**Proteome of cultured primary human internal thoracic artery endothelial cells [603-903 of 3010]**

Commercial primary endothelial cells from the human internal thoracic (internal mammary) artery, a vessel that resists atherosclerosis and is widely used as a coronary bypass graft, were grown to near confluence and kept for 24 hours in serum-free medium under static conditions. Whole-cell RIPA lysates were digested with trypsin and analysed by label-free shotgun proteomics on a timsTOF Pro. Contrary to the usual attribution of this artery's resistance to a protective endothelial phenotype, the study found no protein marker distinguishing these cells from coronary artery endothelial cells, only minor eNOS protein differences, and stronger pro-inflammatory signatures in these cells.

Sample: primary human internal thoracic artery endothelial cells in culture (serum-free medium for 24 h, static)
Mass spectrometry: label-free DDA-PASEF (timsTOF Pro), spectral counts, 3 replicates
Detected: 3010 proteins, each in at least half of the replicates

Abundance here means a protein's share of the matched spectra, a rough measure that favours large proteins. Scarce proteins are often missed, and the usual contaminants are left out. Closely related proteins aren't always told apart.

| gene | accession | protein name | amount (%) |
| --- | --- | --- | --- |
| LIMS1 | P48059 | LIM and senescent cell antigen-like-containing domain protein 1 | 0.048 |
| HNRNPC | P07910 | Heterogeneous nuclear ribonucleoproteins C1/C2 | 0.048 |
| DARS1 | P14868 | Aspartate--tRNA ligase, cytoplasmic | 0.048 |
| UGP2 | Q16851 | UTP--glucose-1-phosphate uridylyltransferase | 0.048 |
| VASP | P50552 | Vasodilator-stimulated phosphoprotein | 0.047 |
| RPS10 | P46783 | Small ribosomal subunit protein eS10 | 0.047 |
| HMOX2 | P30519 | Heme oxygenase 2 | 0.047 |
| S100A11 | P31949 | Protein S100-A11 | 0.047 |
| CSDE1 | O75534 | Cold shock domain-containing protein E1 | 0.047 |
| RPS8 | P62241 | Small ribosomal subunit protein eS8 | 0.047 |
| MARCKS | P29966 | Myristoylated alanine-rich C-kinase substrate | 0.047 |
| PSMD12 | O00232 | 26S proteasome non-ATPase regulatory subunit 12 | 0.047 |
| H1-5 | P16401 | Histone H1.5 | 0.047 |
| DYNC1I2 | Q13409 | Cytoplasmic dynein 1 intermediate chain 2 | 0.047 |
| ADAR | P55265 | Double-stranded RNA-specific adenosine deaminase | 0.047 |
| CCDC47 | Q96A33 | PAT complex subunit CCDC47 | 0.047 |
| ARF1 | P84077 | ADP-ribosylation factor 1 | 0.047 |
| PMPCA | Q10713 | Mitochondrial-processing peptidase subunit alpha | 0.047 |
| TPP2 | P29144 | Tripeptidyl-peptidase 2 | 0.047 |
| SEC24C | P53992 | Protein transport protein Sec24C | 0.047 |
| CNPY2 | Q9Y2B0 | Protein canopy homolog 2 | 0.046 |
| GLO1 | Q04760 | Lactoylglutathione lyase | 0.046 |
| ITGA6 | P23229 | Integrin alpha-6 | 0.046 |
| DECR1 | Q16698 | 2,4-dienoyl-CoA reductase [(3E)-enoyl-CoA-producing], mitochondrial | 0.046 |
| RALA | P11233 | Ras-related protein Ral-A | 0.046 |
| LRRC47 | Q8N1G4 | Leucine-rich repeat-containing protein 47 | 0.046 |
| ITGA3 | P26006 | Integrin alpha-3 | 0.046 |
| EIF3H | O15372 | Eukaryotic translation initiation factor 3 subunit H | 0.046 |
| PYGL | P06737 | Glycogen phosphorylase, liver form | 0.046 |
| KCTD12 | Q96CX2 | BTB/POZ domain-containing protein KCTD12 | 0.045 |
| SNRNP70 | P08621 | U1 small nuclear ribonucleoprotein 70 kDa | 0.045 |
| TP53I3 | Q53FA7 | Quinone oxidoreductase PIG3 | 0.045 |
| PRDX3 | P30048 | Thioredoxin-dependent peroxide reductase, mitochondrial | 0.045 |
| RPL18A | Q02543 | Large ribosomal subunit protein eL20 | 0.045 |
| STOM | P27105 | Stomatin | 0.045 |
| GRHPR | Q9UBQ7 | Glyoxylate reductase/hydroxypyruvate reductase | 0.045 |
| TTLL12 | Q14166 | Tubulin--tyrosine ligase-like protein 12 | 0.045 |
| DPP4 | P27487 | Dipeptidyl peptidase 4 | 0.045 |
| TJP2 | Q9UDY2 | Tight junction protein 2 | 0.045 |
| SEC13 | P55735 | Protein SEC13 homolog | 0.045 |
| IFI16 | Q16666 | Gamma-interferon-inducible protein 16 | 0.045 |
| DLST | P36957 | Dihydrolipoyllysine-residue succinyltransferase component of 2-oxoglutarate dehydrogenase complex, mitochondrial | 0.045 |
| STOML2 | Q9UJZ1 | Stomatin-like protein 2, mitochondrial | 0.045 |
| RBBP4 | Q09028 | Histone-binding protein RBBP4 | 0.045 |
| STMN1 | P16949 | Stathmin | 0.045 |
| CACYBP | Q9HB71 | Calcyclin-binding protein | 0.045 |
| TSN | Q15631 | Translin | 0.045 |
| RSU1 | Q15404 | Ras suppressor protein 1 | 0.045 |
| MAT2A | P31153 | S-adenosylmethionine synthase isoform type-2 | 0.045 |
| MYO6 | Q9UM54 | Unconventional myosin-VI | 0.044 |
| HLA-A | P04439 | HLA class I histocompatibility antigen, A alpha chain | 0.044 |
| BANF1 | O75531 | Barrier-to-autointegration factor | 0.044 |
| ADH5 | P11766 | Alcohol dehydrogenase class-3 | 0.044 |
| CARS1 | P49589 | Cysteine--tRNA ligase, cytoplasmic | 0.044 |
| ECPAS | Q5VYK3 | Proteasome adapter and scaffold protein ECM29 | 0.044 |
| ME2 | P23368 | NAD-dependent malic enzyme, mitochondrial | 0.044 |
| UBA6 | A0AVT1 | Ubiquitin-like modifier-activating enzyme 6 | 0.044 |
| NDUFV1 | P49821 | NADH dehydrogenase [ubiquinone] flavoprotein 1, mitochondrial | 0.044 |
| TPM3 | P06753 | Tropomyosin alpha-3 chain | 0.044 |
| DDT | P30046 | D-dopachrome decarboxylase | 0.044 |
| TPP1 | O14773 | Tripeptidyl-peptidase 1 | 0.044 |
| PSMB5 | P28074 | Proteasome subunit beta type-5 | 0.044 |
| LIMA1 | Q9UHB6 | LIM domain and actin-binding protein 1 | 0.044 |
| CUL4B | Q13620 | Cullin-4B | 0.043 |
| SH3GLB1 | Q9Y371 | Endophilin-B1 | 0.043 |
| ELAVL1 | Q15717 | ELAV-like protein 1 | 0.043 |
| RPS7 | P62081 | Small ribosomal subunit protein eS7 | 0.043 |
| GGT5 | P36269 | Glutathione hydrolase 5 proenzyme | 0.043 |
| HTRA1 | Q92743 | Serine protease HTRA1 | 0.043 |
| COTL1 | Q14019 | Coactosin-like protein | 0.043 |
| PAFAH1B2 | P68402 | Platelet-activating factor acetylhydrolase IB subunit alpha2 | 0.043 |
| BMX | P51813 | Cytoplasmic tyrosine-protein kinase BMX | 0.043 |
| RPS6 | P62753 | Small ribosomal subunit protein eS6 | 0.043 |
| TBCA | O75347 | Tubulin-specific chaperone A | 0.042 |
| CD2AP | Q9Y5K6 | CD2-associated protein | 0.042 |
| THRAP3 | Q9Y2W1 | Thyroid hormone receptor-associated protein 3 | 0.042 |
| GNPDA1 | P46926 | Glucosamine-6-phosphate deaminase 1 | 0.042 |
| NAPA | P54920 | Alpha-soluble NSF attachment protein | 0.042 |
| PSMA3 | P25788 | Proteasome subunit alpha type-3 | 0.042 |
| TPD52L2 | O43399 | Tumor protein D54 | 0.042 |
| PSME2 | Q9UL46 | Proteasome activator complex subunit 2 | 0.042 |
| PSMB3 | P49720 | Proteasome subunit beta type-3 | 0.042 |
| NARS1 | O43776 | Asparagine--tRNA ligase, cytoplasmic | 0.042 |
| PSMA5 | P28066 | Proteasome subunit alpha type-5 | 0.042 |
| DDAH1 | O94760 | N(G),N(G)-dimethylarginine dimethylaminohydrolase 1 | 0.042 |
| HNRNPA0 | Q13151 | Heterogeneous nuclear ribonucleoprotein A0 | 0.042 |
| S100A16 | Q96FQ6 | Protein S100-A16 | 0.042 |
| PHB2 | Q99623 | Prohibitin-2 | 0.042 |
| VDAC3 | Q9Y277 | Non-selective voltage-gated ion channel VDAC3 | 0.042 |
| VDAC2 | P45880 | Non-selective voltage-gated ion channel VDAC2 | 0.042 |
| NID1 | P14543 | Nidogen-1 | 0.042 |
| ERG | P11308 | Transcriptional regulator ERG | 0.042 |
| XPNPEP1 | Q9NQW7 | Xaa-Pro aminopeptidase 1 | 0.042 |
| EIF3M | Q7L2H7 | Eukaryotic translation initiation factor 3 subunit M | 0.042 |
| ADD1 | P35611 | Alpha-adducin | 0.042 |
| INF2 | Q27J81 | Inverted formin-2 | 0.042 |
| DDX6 | P26196 | Probable ATP-dependent RNA helicase DDX6 | 0.042 |
| H6PD | O95479 | GDH/6PGL endoplasmic bifunctional protein | 0.042 |
| SVIL | O95425 | Supervillin | 0.041 |
| ACAT2 | Q9BWD1 | Acetyl-CoA acetyltransferase, cytosolic | 0.041 |
| SNCG | O76070 | Gamma-synuclein | 0.041 |
| ALCAM | Q13740 | CD166 antigen | 0.041 |
| FKBP10 | Q96AY3 | Peptidyl-prolyl cis-trans isomerase FKBP10 | 0.041 |
| MTDH | Q86UE4 | Protein LYRIC | 0.041 |
| SORBS2 | O94875 | Sorbin and SH3 domain-containing protein 2 | 0.041 |
| PTX3 | P26022 | Pentraxin-related protein PTX3 | 0.041 |
| CAPZA2 | P47755 | F-actin-capping protein subunit alpha-2 | 0.041 |
| RBM14 | Q96PK6 | RNA-binding protein 14 | 0.041 |
| P3H3 | Q8IVL6 | Prolyl 3-hydroxylase 3 | 0.041 |
| RPL10A | P62906 | Large ribosomal subunit protein uL1 | 0.041 |
| ATP5PO | P48047 | ATP synthase peripheral stalk subunit OSCP, mitochondrial | 0.041 |
| PSMB1 | P20618 | Proteasome subunit beta type-1 | 0.041 |
| ADAM10 | O14672 | Disintegrin and metalloproteinase domain-containing protein 10 | 0.041 |
| RAB7A | P51149 | Ras-related protein Rab-7a | 0.041 |
| CSNK2A1 | P68400 | Casein kinase II subunit alpha | 0.041 |
| OTUB1 | Q96FW1 | Ubiquitin thioesterase OTUB1 | 0.041 |
| SRP68 | Q9UHB9 | Signal recognition particle subunit SRP68 | 0.041 |
| SEC61A1 | P61619 | Protein transport protein Sec61 subunit alpha isoform 1 | 0.041 |
| HNRNPDL | O14979 | Heterogeneous nuclear ribonucleoprotein D-like | 0.041 |
| RPS19 | P39019 | Small ribosomal subunit protein eS19 | 0.04 |
| BLVRA | P53004 | Biliverdin reductase A | 0.04 |
| CAPRIN1 | Q14444 | Caprin-1 | 0.04 |
| PRXL2A | Q9BRX8 | Peroxiredoxin-like 2A | 0.04 |
| RPL15 | P61313 | Large ribosomal subunit protein eL15 | 0.04 |
| SNRPB | P14678 | Small nuclear ribonucleoprotein-associated proteins B and B' | 0.04 |
| AKR7A2 | O43488 | Aflatoxin B1 aldehyde reductase member 2 | 0.04 |
| RPL13 | P26373 | Large ribosomal subunit protein eL13 | 0.04 |
| LONP1 | P36776 | Lon protease homolog, mitochondrial | 0.04 |
| ACADM | P11310 | Medium-chain specific acyl-CoA dehydrogenase, mitochondrial | 0.04 |
| MMRN2 | Q9H8L6 | Multimerin-2 | 0.04 |
| SCFD1 | Q8WVM8 | Sec1 family domain-containing protein 1 | 0.04 |
| RAB11B | Q15907 | Ras-related protein Rab-11B | 0.04 |
| GOT1 | P17174 | Aspartate aminotransferase, cytoplasmic | 0.04 |
| SOD1 | P00441 | Superoxide dismutase [Cu-Zn] | 0.04 |
| ALYREF | Q86V81 | THO complex subunit 4 | 0.04 |
| TRIP6 | Q15654 | Thyroid receptor-interacting protein 6 | 0.04 |
| GRPEL1 | Q9HAV7 | GrpE protein homolog 1, mitochondrial | 0.04 |
| UBAP2L | Q14157 | Ubiquitin-associated protein 2-like | 0.04 |
| ALDH9A1 | P49189 | 4-trimethylaminobutyraldehyde dehydrogenase | 0.04 |
| BCAP31 | P51572 | B-cell receptor-associated protein 31 | 0.04 |
| PSMD5 | Q16401 | 26S proteasome non-ATPase regulatory subunit 5 | 0.04 |
| ACAA2 | P42765 | 3-ketoacyl-CoA thiolase, mitochondrial | 0.04 |
| PPA1 | Q15181 | Inorganic pyrophosphatase | 0.039 |
| DPP3 | Q9NY33 | Dipeptidyl peptidase 3 | 0.039 |
| SDCBP | O00560 | Syntenin-1 | 0.039 |
| NUP93 | Q8N1F7 | Nuclear pore complex protein Nup93 | 0.039 |
| GSS | P48637 | Glutathione synthetase | 0.039 |
| LTBP2 | Q14767 | Latent-transforming growth factor beta-binding protein 2 | 0.039 |
| ANP32A | P39687 | Acidic leucine-rich nuclear phosphoprotein 32 family member A | 0.039 |
| PRKAR1A | P10644 | cAMP-dependent protein kinase type I-alpha regulatory subunit | 0.039 |
| SUN2 | Q9UH99 | SUN domain-containing protein 2 | 0.039 |
| SYNPO | Q8N3V7 | Synaptopodin | 0.039 |
| NAP1L4 | Q99733 | Nucleosome assembly protein 1-like 4 | 0.039 |
| DKK3 | Q9UBP4 | Dickkopf-related protein 3 | 0.039 |
| RCC1 | P18754 | Regulator of chromosome condensation | 0.039 |
| APRT | P07741 | Adenine phosphoribosyltransferase | 0.039 |
| RAC1 | P63000 | Ras-related C3 botulinum toxin substrate 1 | 0.039 |
| C1QBP | Q07021 | Complement component 1 Q subcomponent-binding protein, mitochondrial | 0.039 |
| TARDBP | Q13148 | TAR DNA-binding protein 43 | 0.039 |
| G3BP2 | Q9UN86 | Ras GTPase-activating protein-binding protein 2 | 0.039 |
| EMC1 | Q8N766 | ER membrane protein complex subunit 1 | 0.039 |
| SUGT1 | Q9Y2Z0 | Protein SGT1 homolog | 0.039 |
| MDH1 | P40925 | Malate dehydrogenase, cytoplasmic | 0.039 |
| HMGCL | P35914 | Hydroxymethylglutaryl-CoA lyase, mitochondrial | 0.039 |
| SAMHD1 | Q9Y3Z3 | Deoxynucleoside triphosphate triphosphohydrolase SAMHD1 | 0.038 |
| NDUFA9 | Q16795 | NADH dehydrogenase [ubiquinone] 1 alpha subcomplex subunit 9, mitochondrial | 0.038 |
| NOP56 | O00567 | Nucleolar protein 56 | 0.038 |
| RCC2 | Q9P258 | Protein RCC2 | 0.038 |
| BCLAF1 | Q9NYF8 | Bcl-2-associated transcription factor 1 | 0.038 |
| ACIN1 | Q9UKV3 | Apoptotic chromatin condensation inducer in the nucleus | 0.038 |
| PSMD4 | P55036 | 26S proteasome non-ATPase regulatory subunit 4 | 0.038 |
| EIF3I | Q13347 | Eukaryotic translation initiation factor 3 subunit I | 0.038 |
| ERH | P84090 | Enhancer of rudimentary homolog | 0.038 |
| RPL9 | P32969 | Large ribosomal subunit protein uL6 | 0.038 |
| FUS | P35637 | RNA-binding protein FUS | 0.038 |
| MACROH2A1 | O75367 | Core histone macro-H2A.1 | 0.038 |
| HPRT1 | P00492 | Hypoxanthine-guanine phosphoribosyltransferase | 0.038 |
| ATP1B3 | P54709 | Sodium/potassium-transporting ATPase subunit beta-3 | 0.038 |
| TMX3 | Q96JJ7 | Protein disulfide-isomerase TMX3 | 0.038 |
| S100A6 | P06703 | Protein S100-A6 | 0.038 |
| IPO9 | Q96P70 | Importin-9 | 0.038 |
| FARSA | Q9Y285 | Phenylalanine--tRNA ligase alpha subunit | 0.038 |
| TNFAIP8L3 | Q5GJ75 | Tumor necrosis factor alpha-induced protein 8-like protein 3 | 0.038 |
| MAP1S | Q66K74 | Microtubule-associated protein 1S | 0.038 |
| DOCK9 | Q9BZ29 | Dedicator of cytokinesis protein 9 | 0.037 |
| ARHGDIA | P52565 | Rho GDP-dissociation inhibitor 1 | 0.037 |
| NCEH1 | Q6PIU2 | Neutral cholesterol ester hydrolase 1 | 0.037 |
| APLP2 | Q06481 | Amyloid beta precursor like protein 2 | 0.037 |
| SOD2 | P04179 | Superoxide dismutase [Mn], mitochondrial | 0.037 |
| NUDC | Q9Y266 | Nuclear migration protein nudC | 0.037 |
| TAGLN | Q01995 | Transgelin | 0.037 |
| CDH13 | P55290 | Cadherin-13 | 0.037 |
| AK1 | P00568 | Adenylate kinase isoenzyme 1 | 0.037 |
| TOR1AIP1 | Q5JTV8 | Torsin-1A-interacting protein 1 | 0.037 |
| SSR4 | P51571 | Translocon-associated protein subunit delta | 0.037 |
| PDP1 | Q9P0J1 | [Pyruvate dehydrogenase [acetyl-transferring]]-phosphatase 1, mitochondrial | 0.037 |
| ATP5F1C | P36542 | ATP synthase F(1) complex subunit gamma, mitochondrial | 0.037 |
| AK3 | Q9UIJ7 | GTP:AMP phosphotransferase AK3, mitochondrial | 0.037 |
| H2BC12/H2BC5 | O60814 | Histone H2B type 1-K | 0.037 |
| DAB2 | P98082 | Disabled homolog 2 | 0.037 |
| TRAP1 | Q12931 | Heat shock protein 75 kDa, mitochondrial | 0.037 |
| CORO7 | P57737 | Coronin-7 | 0.037 |
| SUMF2 | Q8NBJ7 | Inactive C-alpha-formylglycine-generating enzyme 2 | 0.036 |
| VPS4B | O75351 | Vacuolar protein sorting-associated protein 4B | 0.036 |
| BCAT1 | P54687 | Branched-chain-amino-acid aminotransferase, cytosolic | 0.036 |
| EMD | P50402 | Emerin | 0.036 |
| PGLS | O95336 | 6-phosphogluconolactonase | 0.036 |
| FKBP3 | Q00688 | Peptidyl-prolyl cis-trans isomerase FKBP3 | 0.036 |
| TUBB4B | P68371 | Tubulin beta-4B chain | 0.036 |
| BST1 | Q10588 | ADP-ribosyl cyclase/cyclic ADP-ribose hydrolase 2 | 0.036 |
| RPS11 | P62280 | Small ribosomal subunit protein uS17 | 0.036 |
| NUDT21 | O43809 | Cleavage and polyadenylation specificity factor subunit 5 | 0.036 |
| P4HA2 | O15460 | Prolyl 4-hydroxylase subunit alpha-2 | 0.036 |
| HDGF | P51858 | Hepatoma-derived growth factor | 0.036 |
| DNAJA1 | P31689 | DnaJ homolog subfamily A member 1 | 0.036 |
| TOMM40 | O96008 | Mitochondrial import receptor subunit TOM40 homolog | 0.036 |
| DYNC1LI1 | Q9Y6G9 | Cytoplasmic dynein 1 light intermediate chain 1 | 0.036 |
| ARHGAP17 | Q68EM7 | Rho GTPase-activating protein 17 | 0.036 |
| FLOT1 | O75955 | Flotillin-1 | 0.036 |
| RAB5C | P51148 | Ras-related protein Rab-5C | 0.036 |
| EIF4G2 | P78344 | Eukaryotic translation initiation factor 4 gamma 2 | 0.036 |
| NUMA1 | Q14980 | Nuclear mitotic apparatus protein 1 | 0.036 |
| FDPS | P14324 | Farnesyl pyrophosphate synthase | 0.036 |
| DIAPH1 | O60610 | Protein diaphanous homolog 1 | 0.036 |
| TXN | P10599 | Thioredoxin | 0.036 |
| CAPG | P40121 | Macrophage-capping protein | 0.036 |
| HARS1 | P12081 | Histidine--tRNA ligase, cytoplasmic | 0.035 |
| EEF1D | P29692 | Elongation factor 1-delta | 0.035 |
| P0DN76 | P0DN76 |  | 0.035 |
| FARSB | Q9NSD9 | Phenylalanine--tRNA ligase beta subunit | 0.035 |
| H2AX | P16104 | Histone H2AX | 0.035 |
| SGTA | O43765 | Small glutamine-rich tetratricopeptide repeat-containing protein alpha | 0.035 |
| RAB1A | P62820 | Ras-related protein Rab-1A | 0.035 |
| DNAJC10 | Q8IXB1 | DnaJ homolog subfamily C member 10 | 0.035 |
| RPS9 | P46781 | Small ribosomal subunit protein uS4 | 0.035 |
| NPC1 | O15118 | NPC intracellular cholesterol transporter 1 | 0.035 |
| ANXA7 | P20073 | Annexin A7 | 0.035 |
| HCFC1 | P51610 | Host cell factor 1 | 0.035 |
| PDHA1 | P08559 | Pyruvate dehydrogenase E1 component subunit alpha, somatic form, mitochondrial | 0.035 |
| ACO1 | P21399 | Cytoplasmic aconitate hydratase | 0.035 |
| ACSL3 | O95573 | Fatty acid CoA ligase Acsl3 | 0.035 |
| EEF1B2 | P24534 | Elongation factor 1-beta | 0.035 |
| ERGIC1 | Q969X5 | Endoplasmic reticulum-Golgi intermediate compartment protein 1 | 0.035 |
| NSFL1C | Q9UNZ2 | NSFL1 cofactor p47 | 0.035 |
| NME1 | P15531 | Nucleoside diphosphate kinase A | 0.035 |
| RPS5 | P46782 | Small ribosomal subunit protein uS7 | 0.035 |
| RPL30 | P62888 | Large ribosomal subunit protein eL30 | 0.035 |
| HSPE1 | P61604 | 10 kDa heat shock protein, mitochondrial | 0.035 |
| CD59 | P13987 | CD59 glycoprotein | 0.035 |
| SMS | P52788 | Spermine synthase | 0.034 |
| ARHGEF7 | Q14155 | Rho guanine nucleotide exchange factor 7 | 0.034 |
| CNP | P09543 | 2',3'-cyclic-nucleotide 3'-phosphodiesterase | 0.034 |
| DDX19A | Q9NUU7 | ATP-dependent RNA helicase DDX19A | 0.034 |
| AP1G1 | O43747 | AP-1 complex subunit gamma-1 | 0.034 |
| AP1M1 | Q9BXS5 | AP-1 complex subunit mu-1 | 0.034 |
| TRIOBP | Q9H2D6 | TRIO and F-actin-binding protein | 0.034 |
| NAA15 | Q9BXJ9 | N-alpha-acetyltransferase 15, NatA auxiliary subunit | 0.034 |
| ILK | Q13418 | Scaffold protein ILK | 0.034 |
| GPS1 | Q13098 | COP9 signalosome complex subunit 1 | 0.034 |
| RPL26 | P61254 | Large ribosomal subunit protein uL24 | 0.034 |
| ADK | P55263 | Adenosine kinase | 0.034 |
| SRSF3 | P84103 | Serine/arginine-rich splicing factor 3 | 0.034 |
| CBR1 | P16152 | Carbonyl reductase [NADPH] 1 | 0.034 |
| TIMM44 | O43615 | Mitochondrial import inner membrane translocase subunit TIM44 | 0.034 |
| SLC25A11 | Q02978 | Mitochondrial 2-oxoglutarate/malate carrier protein | 0.034 |
| PSMB4 | P28070 | Proteasome subunit beta type-4 | 0.034 |
| PDCD5 | O14737 | Programmed cell death protein 5 | 0.034 |
| ABLIM1 | O14639 | Actin-binding LIM protein 1 | 0.034 |
| PDHB | P11177 | Pyruvate dehydrogenase E1 component subunit beta, mitochondrial | 0.034 |
| VPS26A | O75436 | Vacuolar protein sorting-associated protein 26A | 0.034 |
| SLC3A2 | P08195 | Amino acid transporter heavy chain SLC3A2 | 0.034 |
| HNRNPAB | Q99729 | Heterogeneous nuclear ribonucleoprotein A/B | 0.034 |
| ARPC1A | Q92747 | Actin-related protein 2/3 complex subunit 1A | 0.034 |
| RPL32 | P62910 | Large ribosomal subunit protein eL32 | 0.034 |
| NRP1 | O14786 | Neuropilin-1 | 0.034 |
| TFRC | P02786 | Transferrin receptor protein 1 | 0.034 |
| DNAJC3 | Q13217 | DnaJ homolog subfamily C member 3 | 0.034 |
| ATP5PB | P24539 | ATP synthase peripheral stalk subunit b, mitochondrial | 0.034 |
| RAP1GDS1 | P52306 | Rap1 GTPase-GDP dissociation stimulator 1 | 0.034 |
| CPNE1 | Q99829 | Copine-1 | 0.034 |
| EIF3D | O15371 | Eukaryotic translation initiation factor 3 subunit D | 0.034 |
| GPD2 | P43304 | Glycerol-3-phosphate dehydrogenase, mitochondrial | 0.034 |
| NOP58 | Q9Y2X3 | Nucleolar protein 58 | 0.034 |
| NDRG1 | Q92597 | Protein NDRG1 | 0.034 |
| PAPSS2 | O95340 | Bifunctional 3'-phosphoadenosine 5'-phosphosulfate synthase 2 | 0.034 |
| NTN4 | Q9HB63 | Netrin-4 | 0.034 |
| ADSL | P30566 | Adenylosuccinate lyase | 0.034 |
| GMPS | P49915 | GMP synthase [glutamine-hydrolyzing] | 0.033 |
| PPP1R18 | Q6NYC8 | Phostensin | 0.033 |
| VAPA | Q9P0L0 | Vesicle-associated membrane protein-associated protein A | 0.033 |
| SH3BGRL | O75368 | Adapter SH3BGRL | 0.033 |
| UQCRB | P14927 | Cytochrome b-c1 complex subunit 7 | 0.033 |
| ELOC | Q15369 | Elongin-C | 0.033 |
| COPZ1 | P61923 | Coatomer subunit zeta-1 | 0.033 |
| GIMAP1 | Q8WWP7 | GTPase IMAP family member 1 | 0.033 |
| NDUFA5 | Q16718 | NADH dehydrogenase [ubiquinone] 1 alpha subcomplex subunit 5 | 0.033 |
| LETM1 | O95202 | Mitochondrial proton/calcium exchanger protein | 0.033 |
| CSTB | P04080 | Cystatin-B | 0.033 |
| TMED9 | Q9BVK6 | Transmembrane emp24 domain-containing protein 9 | 0.033 |
| BCAT2 | O15382 | Branched-chain-amino-acid aminotransferase, mitochondrial | 0.033 |
| SEPTIN9 | Q9UHD8 | Septin-9 | 0.033 |